**PDIA4 Protein disulfide-isomerase, Equus caballus**

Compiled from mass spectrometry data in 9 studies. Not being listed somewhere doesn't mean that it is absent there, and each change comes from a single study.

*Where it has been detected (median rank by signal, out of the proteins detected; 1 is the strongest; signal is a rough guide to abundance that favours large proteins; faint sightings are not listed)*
* yolk sac fluid: #30 of 660 (1 study)
* myofibroblasts: #79 of 3200 (1 study)
* endometrium: #190 of 2000 (1 study)
* dental pulp: #200 of 880 (1 study)
* superficial digital flexor tendon: #540 of 4600 (1 study)
* deep digital flexor tendon: #620 of 3900 (1 study)
* right atrium: #620 of 3900 (2 studies, 340 to 900)
* common digital extensor tendon: #630 of 3800 (1 study)
* articular cartilage: #580 of 3000 (1 study)
* left ventricle: #740 of 3600 (2 studies, 410 to 1100)
* right ventricle: #1000 of 4600 (1 study)
* left atrium: #910 of 3100 (3 studies, 360 to 970)